**Protein content of small extracellular vesicles from mouse NIT-1 beta cells cultured at 7 mM glucose [1-283 of 567]**

NIT-1 is an insulin-producing beta-cell line derived from an insulinoma in a non-obese diabetic (NOD) mouse, the standard mouse model of autoimmune type 1 diabetes. Small extracellular vesicles (30–150 nm, exosome-sized) were collected from the culture supernatant of cells grown in standard medium with 7 mM glucose. The vesicles were isolated by sequential centrifugation, filtration and ultracentrifugation. They served as the control for vesicles released under high-glucose stress.

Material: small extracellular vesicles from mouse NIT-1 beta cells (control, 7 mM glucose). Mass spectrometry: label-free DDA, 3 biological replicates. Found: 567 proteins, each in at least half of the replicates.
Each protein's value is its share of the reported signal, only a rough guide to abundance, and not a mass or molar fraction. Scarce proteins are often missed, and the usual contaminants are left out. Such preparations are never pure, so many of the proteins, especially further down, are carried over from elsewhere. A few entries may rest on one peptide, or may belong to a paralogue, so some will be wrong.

| symbol | protein name | amount (%) | known location |
| --- | --- | --- | --- |
| Fn1 | Fibronectin | 7 | secreted and extracellular space |
| Nes | Nestin | 6.6 |  |
| Actg1 | Actin, cytoplasmic 2 | 4.8 | cytoplasm and cytoskeleton |
| Nme1 | Nucleoside diphosphate kinase A | 2.9 | cytoplasm and nucleus |
| Tuba4a | Tubulin alpha-4A chain | 1.9 | cytoplasm and cytoskeleton |
| Tubb5 | Tubulin beta-5 chain | 1.8 | cytoplasm and cytoskeleton |
| H4c1 | Histone H4 | 1.8 | nucleus and chromosome |
| Hsp90ab1 | Heat shock protein HSP 90-beta | 1.7 | cytoplasm and melanosome |
| Cltc | Clathrin heavy chain 1 | 1.7 | cytoplasmic vesicle membrane and membrane |
| Igsf8 | Immunoglobulin superfamily member 8 | 1.6 | cell membrane |
| Uba52 | Ubiquitin-ribosomal protein eL40 fusion protein | 1.3 | cytoplasm and nucleus |
| Hspa8 | Heat shock cognate 71 kDa protein | 1.3 | cytoplasm and melanosome |
| Myh9 | Myosin-9 | 1.2 | cytoplasm and cytoskeleton |
| Tuba1b | Tubulin alpha-1B chain | 1.2 | cytoplasm and cytoskeleton |
| Clu | Clusterin | 1.2 | secreted and nucleus |
| Tspan7 | Tetraspanin-7 | 0.88 | membrane |
| H3-3a | Histone H3.3 | 0.81 | nucleus and chromosome |
| Hist1h2bp | Histone H2B type 1-P | 0.77 | nucleus and chromosome |
| Eef1a1 | Elongation factor 1-alpha 1 | 0.72 | cytoplasm and nucleus |
| Atp1a1 | Sodium/potassium-transporting ATPase subunit alpha-1 | 0.63 | cell membrane and basolateral cell membrane |
| Pdcd6ip | Programmed cell death 6-interacting protein | 0.63 | cytoplasm and cytosol |
| Cd81 | CD81 antigen | 0.62 | cell membrane and basolateral cell membrane |
| Gapdh | Glyceraldehyde-3-phosphate dehydrogenase | 0.54 | cytoplasm and cytosol |
| Pkm | Pyruvate kinase PKM | 0.54 | cytoplasm and nucleus |
| Eef2 | Elongation factor 2 | 0.49 | cytoplasm and nucleus |
| Slc3a2 | Amino acid transporter heavy chain SLC3A2 | 0.42 | apical cell membrane and cell membrane |
| Anxa2 | Annexin A2 | 0.4 | secreted and extracellular space |
| H2ac12 | Histone H2A type 1-H | 0.4 | nucleus and chromosome |
| Lgals3bp | Galectin-3-binding protein | 0.39 | secreted and extracellular space |
| Rps18 | Small ribosomal subunit protein uS13 | 0.38 | cytoplasm |
| Gcn1 | Stalled ribosome sensor GCN1 | 0.37 | cytoplasm |
| Dync1h1 | Cytoplasmic dynein 1 heavy chain 1 | 0.37 | cytoplasm and cytoskeleton |
| Anxa1 | Annexin A1 | 0.36 | nucleus and cytoplasm |
| Nup214 | Nuclear pore complex protein Nup214 | 0.35 | nucleus and nuclear pore complex |
| Hspg2 | Basement membrane-specific heparan sulfate proteoglycan core protein | 0.35 | secreted and extracellular space |
| Eef1g | Elongation factor 1-gamma | 0.33 |  |
| Actn4 | Alpha-actinin-4 | 0.32 | nucleus and cytoplasm |
| Sema4b | Semaphorin-4B | 0.31 | membrane |
| Krt8 | Keratin, type II cytoskeletal 8 | 0.3 | cytoplasm and nucleus |
| Tnc | Tenascin | 0.26 | secreted and extracellular space |
| Srsf1 | Serine/arginine-rich splicing factor 1 | 0.26 | cytoplasm and nucleus |
| Calm1 | Calmodulin-1 | 0.25 | cytoplasm and cytoskeleton |
| Prdx1 | Peroxiredoxin-1 | 0.24 | cytoplasm |
| Cct3 | T-complex protein 1 subunit gamma | 0.24 | cytoplasm |
| Ywhaz | 14-3-3 protein zeta/delta | 0.24 | cytoplasm and melanosome |
| Rps3 | Small ribosomal subunit protein uS3 | 0.24 | cytoplasm and nucleus |
| Thbs1 | Thrombospondin-1 | 0.24 | secreted and cell surface |
| Sptbn1 | Spectrin beta chain, non-erythrocytic 1 | 0.24 | cytoplasm and cytoskeleton |
| Ppia | Peptidyl-prolyl cis-trans isomerase A | 0.24 | cytoplasm and secreted |
| Pabpc1 | Polyadenylate-binding protein 1 | 0.24 | cytoplasm and stress granule |
| Hsp90aa1 | Heat shock protein HSP 90-alpha | 0.23 | nucleus and cytoplasm |
| Ttyh2 | Protein tweety homolog 2 | 0.22 | cell membrane |
| Gnb2 | Guanine nucleotide-binding protein G(I)/G(S)/G(T) subunit beta-2 | 0.22 | cytoplasm and perinuclear region |
| Rps9 | Small ribosomal subunit protein uS4 | 0.22 | cytoplasm and nucleus |
| Rpsa | Small ribosomal subunit protein uS2 | 0.2 | cell membrane and cytoplasm |
| Gng12 | Guanine nucleotide-binding protein G(I)/G(S)/G(O) subunit gamma-12 | 0.2 | cell membrane |
| Rack1 | Small ribosomal subunit protein RACK1 | 0.19 | cell membrane and cytoplasm |
| Cct8 | T-complex protein 1 subunit theta | 0.19 | cytoplasm and cytoskeleton |
| Myl12b | Myosin regulatory light chain 12B | 0.19 |  |
| Cct2 | T-complex protein 1 subunit beta | 0.18 | cytoplasm |
| Anxa6 | Annexin A6 | 0.18 | cytoplasm and melanosome |
| Cfl1 | Cofilin-1 | 0.18 | nucleus and cytoplasm |
| Ywhaq | 14-3-3 protein theta | 0.18 | cytoplasm |
| Ywhae | 14-3-3 protein epsilon | 0.18 | nucleus and cytoplasm |
| Rap1a | Ras-related protein Rap-1A | 0.17 | cell membrane and cell junction |
| Hnrnpk | Heterogeneous nuclear ribonucleoprotein K | 0.17 | cytoplasm and nucleus |
| Myl6 | Myosin light polypeptide 6 | 0.17 |  |
| Rps4x | Small ribosomal subunit protein eS4 | 0.17 | cytoplasm and nucleus |
| Sh3gl1 | Endophilin-A2 | 0.16 | cytoplasm and early endosome membrane |
| Rps8 | Small ribosomal subunit protein eS8 | 0.16 | cytoplasm and membrane |
| Dsp | Desmoplakin | 0.16 | cell junction and desmosome |
| Acly | ATP-citrate synthase | 0.15 | cytoplasm and cytosol |
| Krt18 | Keratin, type I cytoskeletal 18 | 0.15 | nucleus and cytoplasm |
| Cse1l | Exportin-2 | 0.15 | cytoplasm and nucleus |
| Col1a1 | Collagen alpha-1(I) chain | 0.15 | secreted and extracellular space |
| Rab7a | Ras-related protein Rab-7a | 0.14 | cytoplasmic vesicle and phagosome membrane |
| Stard9 | StAR-related lipid transfer protein 9 | 0.14 | cytoplasm and cytoskeleton |
| Gnas | Guanine nucleotide-binding protein G(s) subunit alpha isoforms short | 0.14 | cell membrane |
| Rab1a | Ras-related protein Rab-1A | 0.14 | Golgi and endoplasmic reticulum |
| Cct4 | T-complex protein 1 subunit delta | 0.14 | cytoplasm and melanosome |
| Bsg | Basigin | 0.14 | cell membrane and photoreceptor inner segment |
| Vcp | Transitional endoplasmic reticulum ATPase | 0.14 | cytoplasm and cytosol |
| Eno1 | Alpha-enolase | 0.13 | cytoplasm and cell membrane |
| Tcp1 | T-complex protein 1 subunit alpha | 0.13 | cytoplasm and cytosol |
| Slc2a2 | Solute carrier family 2, facilitated glucose transporter member 2 | 0.13 | cell membrane |
| Sdcbp | Syntenin-1 | 0.13 | cell junction and focal adhesion |
| Msn | Moesin | 0.13 | cell membrane and cytoplasm |
| Hsp90b1 | Endoplasmin | 0.13 | endoplasmic reticulum and sarcoplasmic reticulum lumen |
| Cct6a | T-complex protein 1 subunit zeta | 0.13 | cytoplasm |
| Slc2a1 | Solute carrier family 2, facilitated glucose transporter member 1 | 0.12 | cell membrane and photoreceptor inner segment |
| Hspb1 | Heat shock protein beta-1 | 0.12 | cytoplasm and nucleus |
| Anxa5 | Annexin A5 | 0.12 |  |
| Hnrnpa2b1 | Heterogeneous nuclear ribonucleoproteins A2/B1 | 0.12 | nucleus and nucleoplasm |
| Csnk2a1 | Casein kinase II subunit alpha | 0.12 | nucleus |
| Ldha | L-lactate dehydrogenase A chain | 0.12 | cytoplasm |
| Uba1 | Ubiquitin-like modifier-activating enzyme 1 | 0.12 | cytoplasm and mitochondrion |
| Prdx2 | Peroxiredoxin-2 | 0.11 | cytoplasm |
| Dstn | Destrin | 0.11 |  |
| Syne1 | Nesprin-1 | 0.11 | nucleus and cytoplasm |
| Taok3 | Serine/threonine-protein kinase TAO3 | 0.11 | cytoplasm and cell membrane |
| H2-K1 | H-2 class I histocompatibility antigen, K-D alpha chain | 0.11 | membrane |
| Nap1l1 | Nucleosome assembly protein 1-like 1 | 0.11 | nucleus and cytoplasm |
| Tagln2 | Transgelin-2 | 0.11 |  |
| Anxa13 | Annexin A13 | 0.11 | apical cell membrane and cell membrane |
| C3 | Complement C3 | 0.1 | secreted and cell surface |
| Ncl | Nucleolin | 0.1 | nucleus and nucleolus |
| Cdc42 | Cell division control protein 42 homolog | 0.1 | cell membrane and midbody |
| Rps3a | Small ribosomal subunit protein eS1 | 0.1 | cytoplasm and nucleus |
| Rab6a | Ras-related protein Rab-6A | 0.1 | Golgi and cytoplasmic vesicle |
| Iqgap2 | Ras GTPase-activating-like protein IQGAP2 | 0.1 |  |
| Rplp2 | Large ribosomal subunit protein P2 | 0.096 |  |
| Rhoa | Transforming protein RhoA | 0.095 | cell membrane and cytoplasm |
| Cct7 | T-complex protein 1 subunit eta | 0.095 | cytoplasm |
| Clic1 | Chloride intracellular channel protein 1 | 0.095 | nucleus and cytoplasm |
| Prdx4 | Peroxiredoxin-4 | 0.095 | cytoplasm and endoplasmic reticulum |
| Gnb1 | Guanine nucleotide-binding protein G(I)/G(S)/G(T) subunit beta-1 | 0.095 |  |
| Ran | GTP-binding nuclear protein Ran | 0.094 | nucleus and cytoplasm |
| Hnrnpa1 | Heterogeneous nuclear ribonucleoprotein A1 | 0.094 | nucleus and cytoplasm |
| Ahcy | Adenosylhomocysteinase | 0.094 | cytoplasm and melanosome |
| M6pr | Cation-dependent mannose-6-phosphate receptor | 0.094 | lysosome |
| S100a11 | Protein S100-A11 | 0.094 | cytoplasm and nucleus |
| Tubb4b | Tubulin beta-4B chain | 0.093 | cytoplasm and cytoskeleton |
| S100a6 | Protein S100-A6 | 0.093 | nucleus and cytoplasm |
| Tsg101 | Tumor susceptibility gene 101 protein | 0.093 | cytoplasm and early endosome membrane |
| Srsf7 | Serine/arginine-rich splicing factor 7 | 0.093 | nucleus and cytoplasm |
| Cct5 | T-complex protein 1 subunit epsilon | 0.092 | cytoplasm and cytoskeleton |
| Eif3l | Eukaryotic translation initiation factor 3 subunit L | 0.091 | cytoplasm |
| Hnrnpa3 | Heterogeneous nuclear ribonucleoprotein A3 | 0.091 | nucleus |
| Eif4a1 | Eukaryotic initiation factor 4A-I | 0.089 | cytoplasm and perinuclear region |
| Vps28 | Vacuolar protein sorting-associated protein 28 homolog | 0.087 | cell membrane and late endosome membrane |
| Aldoa | Fructose-bisphosphate aldolase A | 0.087 | cytoplasm and myofibril |
| Ddx5 | Probable ATP-dependent RNA helicase DDX5 | 0.085 | nucleus and nucleolus |
| Mfge8 | Lactadherin | 0.085 | membrane and secreted |
| Hnrnph1 | Heterogeneous nuclear ribonucleoprotein H | 0.084 | nucleus and nucleoplasm |
| Sf3b3 | Splicing factor 3B subunit 3 | 0.082 | nucleus |
| Anxa4 | Annexin A4 | 0.082 | zymogen granule membrane |
| Eprs1 | Bifunctional glutamate/proline--tRNA ligase | 0.081 | cytoplasm and cytosol |
| Hebp2 | Heme-binding protein 2 | 0.08 | cytoplasm and mitochondrion |
| Hspa1a | Heat shock 70 kDa protein 1A | 0.08 | cytoplasm and nucleus |
| Rpl15 | Large ribosomal subunit protein eL15 | 0.078 | cytoplasm |
| Rac1 | Ras-related C3 botulinum toxin substrate 1 | 0.078 | cell membrane and melanosome |
| Emb | Embigin | 0.078 | cell membrane and synapse |
| Pkd1l2 | Polycystin-1-like protein 2 | 0.077 | membrane |
| Hnrnpd | Heterogeneous nuclear ribonucleoprotein D0 | 0.077 | nucleus and cytoplasm |
| Rab11b | Ras-related protein Rab-11B | 0.074 | recycling endosome membrane and cytoplasmic vesicle |
| Itgb1 | Integrin beta-1 | 0.074 | cell membrane and cell projection |
| Chmp4b | Charged multivesicular body protein 4b | 0.073 | cytoplasm and cytosol |
| Nono | Non-POU domain-containing octamer-binding protein | 0.072 | nucleus and nucleolus |
| H2-D1 | H-2 class I histocompatibility antigen, D-B alpha chain | 0.072 | membrane |
| Rbbp4 | Histone-binding protein RBBP4 | 0.071 | nucleus and chromosome |
| Atp1b1 | Sodium/potassium-transporting ATPase subunit beta-1 | 0.071 | cell membrane and apical cell membrane |
| Cystm1 | Cysteine-rich and transmembrane domain-containing protein 1 | 0.07 | membrane |
| Pgk1 | Phosphoglycerate kinase 1 | 0.069 | cytoplasm and cytosol |
| Gna11 | Guanine nucleotide-binding protein subunit alpha-11 | 0.068 | cell membrane and cytoplasm |
| Acta1 | Actin, alpha skeletal muscle | 0.066 | cytoplasm and cytoskeleton |
| Rps19 | Small ribosomal subunit protein eS19 | 0.066 | cytoplasm and nucleus |
| Ppp2ca | Serine/threonine-protein phosphatase 2A catalytic subunit alpha isoform | 0.066 | cytoplasm and nucleus |
| Tinagl1 | Tubulointerstitial nephritis antigen-like | 0.065 | secreted |
| Tuba1a | Tubulin alpha-1A chain | 0.065 | cytoplasm and cytoskeleton |
| Rab10 | Ras-related protein Rab-10 | 0.064 | cytoplasmic vesicle membrane and Golgi |
| Slc7a1 | High affinity cationic amino acid transporter 1 | 0.063 | cell membrane |
| Ar | Androgen receptor | 0.063 | nucleus and cytoplasm |
| Rplp1 | Large ribosomal subunit protein P1 | 0.062 |  |
| Atp5f1b | ATP synthase F(1) complex catalytic subunit beta, mitochondrial | 0.062 | mitochondrion |
| Snrpd3 | Small nuclear ribonucleoprotein Sm D3 | 0.062 | cytoplasm and cytosol |
| C4b | Complement C4-B | 0.061 | secreted and cell surface |
| Rpl4 | Large ribosomal subunit protein uL4 | 0.061 | cytoplasm |
| Rps2 | Small ribosomal subunit protein uS5 | 0.061 | cytoplasm and nucleus |
| Jup | Junction plakoglobin | 0.061 | cell junction and adherens junction |
| Vim | Vimentin | 0.061 | cytoplasm and cytoskeleton |
| Rps6 | Small ribosomal subunit protein eS6 | 0.061 | cytoplasm and nucleus |
| Cmya5 | Cardiomyopathy-associated protein 5 | 0.061 | nucleus and cytoplasm |
| Rpl13 | Large ribosomal subunit protein eL13 | 0.06 | cytoplasm |
| Rpl27a | Large ribosomal subunit protein uL15 | 0.06 | cytoplasm |
| Gnai2 | Guanine nucleotide-binding protein G(i) subunit alpha-2 | 0.06 | cytoplasm and cytoskeleton |
| Coro1a | Coronin-1A | 0.059 | cytoplasm and cytoskeleton |
| Tln1 | Talin-1 | 0.059 | cell projection and ruffle membrane |
| Rpl7 | Large ribosomal subunit protein uL30 | 0.059 | cytoplasm |
| Npm1 | Nucleophosmin | 0.058 | nucleus and nucleolus |
| Tpm3 | Tropomyosin alpha-3 chain | 0.058 | cytoplasm and cytoskeleton |
| Iqgap1 | Ras GTPase-activating-like protein IQGAP1 | 0.058 | cell membrane and nucleus |
| Eef1d | Elongation factor 1-delta | 0.058 | nucleus |
| Rpl18 | Large ribosomal subunit protein eL18 | 0.057 | cytoplasm and cytosol |
| Csnk2b | Casein kinase II subunit beta | 0.057 | nucleus |
| Fbln1 | Fibulin-1 | 0.056 | secreted and extracellular space |
| Rps13 | Small ribosomal subunit protein uS15 | 0.055 | cytoplasm and nucleus |
| F13a1 | Coagulation factor XIII A chain | 0.055 | cytoplasm and secreted |
| Ezr | Ezrin | 0.054 | apical cell membrane and cell projection |
| Rps16 | Small ribosomal subunit protein uS9 | 0.054 | cytoplasm and nucleus |
| Eif3e | Eukaryotic translation initiation factor 3 subunit E | 0.054 | cytoplasm and nucleus |
| Psmc2 | 26S proteasome regulatory subunit 7 | 0.054 | cytoplasm |
| Gnao1 | Guanine nucleotide-binding protein G(o) subunit alpha | 0.053 | cell membrane and membrane |
| Pdcd6 | Programmed cell death protein 6 | 0.053 | endoplasmic reticulum and cytoplasmic vesicle |
| Agbl5 | Cytosolic carboxypeptidase-like protein 5 | 0.053 | cytoplasm and cytosol |
| Itga6 | Integrin alpha-6 | 0.052 | cell membrane |
| Clta | Clathrin light chain A | 0.052 | cytoplasmic vesicle membrane and membrane |
| Pacsin2 | Protein kinase C and casein kinase substrate in neurons protein 2 | 0.052 | cytoplasm and cytoskeleton |
| Dpysl2 | Dihydropyrimidinase-related protein 2 | 0.052 | cytoplasm and cytosol |
| Snd1 | Staphylococcal nuclease domain-containing protein 1 | 0.052 | cytoplasm and nucleus |
| Stip1 | Stress-induced-phosphoprotein 1 | 0.051 | cytoplasm and nucleus |
| Slc7a5 | Large neutral amino acids transporter small subunit 1 | 0.051 | apical cell membrane and cell membrane |
| Ap2a1 | AP-2 complex subunit alpha-1 | 0.051 | cell membrane and membrane |
| Sf3b1 | Splicing factor 3B subunit 1 | 0.051 | nucleus |
| Rps24 | Small ribosomal subunit protein eS24 | 0.051 | cytoplasm and nucleus |
| Gdi2 | Rab GDP dissociation inhibitor beta | 0.051 | cytoplasm and membrane |
| Ppp2r1a | Serine/threonine-protein phosphatase 2A 65 kDa regulatory subunit A alpha isoform | 0.05 | cytoplasm and nucleus |
| Flna | Filamin-A | 0.05 | cytoplasm and cell cortex |
| Col6a1 | Collagen alpha-1(VI) chain | 0.05 | secreted and extracellular space |
| Copa | Coatomer subunit alpha | 0.05 | cytoplasm and Golgi |
| Col18a1 | Collagen alpha-1(XVIII) chain | 0.05 | secreted and extracellular space |
| Pfn1 | Profilin-1 | 0.047 | cytoplasm and cytoskeleton |
| Rpl14 | Large ribosomal subunit protein eL14 | 0.047 | cytoplasm |
| Pgam1 | Phosphoglycerate mutase 1 | 0.046 |  |
| Rps5 | Small ribosomal subunit protein uS7 | 0.046 | cytoplasm and nucleus |
| Col1a2 | Collagen alpha-2(I) chain | 0.046 | secreted and extracellular space |
| Hspa5 | Endoplasmic reticulum chaperone BiP | 0.045 | endoplasmic reticulum and melanosome |
| Nptn | Neuroplastin | 0.045 | cell membrane and postsynaptic density |
| Rpl7a | Large ribosomal subunit protein eL8 | 0.045 | cytoplasm |
| Kpnb1 | Importin subunit beta-1 | 0.043 | cytoplasm and nucleus |
| Txn | Thioredoxin | 0.043 | nucleus and cytoplasm |
| Rpl22 | Large ribosomal subunit protein eL22 | 0.043 | cytoplasm |
| Rpl6 | Large ribosomal subunit protein eL6 | 0.043 | cytoplasm and cytosol |
| Dhx9 | ATP-dependent RNA helicase A | 0.043 | nucleus and nucleoplasm |
| Gnaq | Guanine nucleotide-binding protein G(q) subunit alpha | 0.043 | cell membrane and Golgi |
| Fasn | Fatty acid synthase | 0.042 | cytoplasm and melanosome |
| Copb1 | Coatomer subunit beta | 0.042 | cytoplasm and Golgi |
| Gars1 | Glycine--tRNA ligase | 0.042 | cytoplasm and mitochondrion |
| Eif3a | Eukaryotic translation initiation factor 3 subunit A | 0.042 | cytoplasm and cytoskeleton |
| Rab5c | Ras-related protein Rab-5C | 0.041 | cell membrane and early endosome membrane |
| Rpl19 | Large ribosomal subunit protein eL19 | 0.041 | cytoplasm |
| Eif3d | Eukaryotic translation initiation factor 3 subunit D | 0.041 | cytoplasm |
| Psmd2 | 26S proteasome non-ATPase regulatory subunit 2 | 0.04 |  |
| Eftud2 | 116 kDa U5 small nuclear ribonucleoprotein component | 0.039 | nucleus |
| Tpi1 | Triosephosphate isomerase | 0.039 | cytoplasm |
| Pcbp1 | Poly(rC)-binding protein 1 | 0.039 | nucleus and cytoplasm |
| Taf7l | Transcription initiation factor TFIID subunit 7-like | 0.039 | nucleus and cytoplasm |
| Ndrg1 | Protein NDRG1 | 0.038 | cytoplasm and cytosol |
| Sfn | 14-3-3 protein sigma | 0.038 | cytoplasm and nucleus |
| Rps27 | Small ribosomal subunit protein eS27 | 0.038 | cytoplasm and nucleus |
| Eif3c | Eukaryotic translation initiation factor 3 subunit C | 0.038 | cytoplasm |
| Rpl18a | Large ribosomal subunit protein eL20 | 0.038 | cytoplasm |
| Ssrp1 | FACT complex subunit SSRP1 | 0.038 | nucleus and chromosome |
| Arf1 | ADP-ribosylation factor 1 | 0.037 | Golgi and synapse |
| Iars1 | Isoleucine--tRNA ligase, cytoplasmic | 0.037 | cytoplasm and cytosol |
| Syncrip | Heterogeneous nuclear ribonucleoprotein Q | 0.036 | nucleus and nucleoplasm |
| Itga3 | Integrin alpha-3 | 0.036 | cell membrane and cell projection |
| Paics | Bifunctional phosphoribosylaminoimidazole carboxylase/phosphoribosylaminoimidazole succinocarboxamide synthetase | 0.035 |  |
| Ywhah | 14-3-3 protein eta | 0.035 | cytoplasm |
| Nid1 | Nidogen-1 | 0.035 | secreted and extracellular space |
| Hnrnpab | Heterogeneous nuclear ribonucleoprotein A/B | 0.035 | nucleus and cytoplasm |
| Tnpo1 | Transportin-1 | 0.035 | cytoplasm and nucleus |
| Rpl3 | Large ribosomal subunit protein uL3 | 0.035 | nucleus and nucleolus |
| Septin2 | Septin-2 | 0.035 | cytoplasm and cytoskeleton |
| Gsn | Gelsolin | 0.035 | cytoplasm and cytoskeleton |
| Clic4 | Chloride intracellular channel protein 4 | 0.035 | cytoplasm and cytoskeleton |
| Rps10 | Small ribosomal subunit protein eS10 | 0.035 | cytoplasm and nucleus |
| Bgn | Biglycan | 0.034 | secreted and extracellular space |
| Rps14 | Small ribosomal subunit protein uS11 | 0.034 | cytoplasm and nucleus |
| Fkbp4 | Peptidyl-prolyl cis-trans isomerase FKBP4 | 0.034 | cytoplasm and cytosol |
| Copb2 | Coatomer subunit beta' | 0.034 | cytoplasm and cytosol |
| Xpo5 | Exportin-5 | 0.034 | nucleus and cytoplasm |
| Htra1 | Serine protease HTRA1 | 0.034 | cell membrane and secreted |
| Rps26 | Small ribosomal subunit protein eS26 | 0.034 | cytoplasm and cytosol |
| Plac8 | Placenta-specific gene 8 protein | 0.033 |  |
| Rps25 | Small ribosomal subunit protein eS25 | 0.033 | cytoplasm |
| Ehd1 | EH domain-containing protein 1 | 0.033 | recycling endosome membrane and early endosome membrane |
| Smpdl3b | Acid sphingomyelinase-like phosphodiesterase 3b | 0.033 | secreted and cell membrane |
| Psmd6 | 26S proteasome non-ATPase regulatory subunit 6 | 0.033 |  |
| Srsf6 | Serine/arginine-rich splicing factor 6 | 0.033 | nucleus |
| Lmna | Prelamin-A/C | 0.033 | nucleus and nucleoplasm |
| Vps37b | Vacuolar protein sorting-associated protein 37B | 0.033 | late endosome membrane |
| Eif3b | Eukaryotic translation initiation factor 3 subunit B | 0.032 | cytoplasm and stress granule |
| Phgdh | D-3-phosphoglycerate dehydrogenase | 0.032 |  |
| Lcp1 | Plastin-2 | 0.032 | cytoplasm and cytoskeleton |
| Prpf8 | Pre-mRNA-processing-splicing factor 8 | 0.032 | nucleus |
| Uchl1 | Ubiquitin carboxyl-terminal hydrolase isozyme L1 | 0.032 | cytoplasm and endoplasmic reticulum |
| Nme2 | Nucleoside diphosphate kinase B | 0.031 | cytoplasm and cell projection |
| Psmd1 | 26S proteasome non-ATPase regulatory subunit 1 | 0.03 |  |
| Rpl30 | Large ribosomal subunit protein eL30 | 0.03 | cytoplasm |
| Ranbp1 | Ran-specific GTPase-activating protein | 0.03 |  |
| Ftl2 | Ferritin light chain 2 | 0.03 |  |
| Ttyh3 | Protein tweety homolog 3 | 0.03 | cell membrane |
| Hnrnpu | Heterogeneous nuclear ribonucleoprotein U | 0.03 | nucleus and chromosome |

Classic vesicle cargo stands out: the tetraspanins CD81 and Tspan7, IGSF8, the ESCRT-associated proteins Alix (Pdcd6ip), IST1 and MVB12A, and the chaperones HSP90-beta and HSC70, along with actin and tubulin. The cells were grown in exosome-depleted fetal serum, so some extracellular proteins such as fibronectin and clusterin may partly come from the medium rather than the vesicles.